Title: Trypanosoma cruzi Glutamamyl carboxypeptidase, putative (Tc00.1047053507689.30) [Q4CYZ6]

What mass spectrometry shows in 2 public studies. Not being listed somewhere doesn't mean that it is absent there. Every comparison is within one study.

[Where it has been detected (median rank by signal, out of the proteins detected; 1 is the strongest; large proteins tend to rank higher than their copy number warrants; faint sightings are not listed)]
- epimastigotes; no. 85 of 7500 (1 study)
- trypomastigotes; no. 99 of 3400 (1 study)
- cultured cells; no. 440 of 1900 (1 study)
- cultured cells; no. 1400 of 1900 (1 study)
- amastigotes; no. 2400 of 4700 (1 study)

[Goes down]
- Trypanosoma cruzi CL Brener parasites; amastigote vs epimastigote stage: 44x (n=8)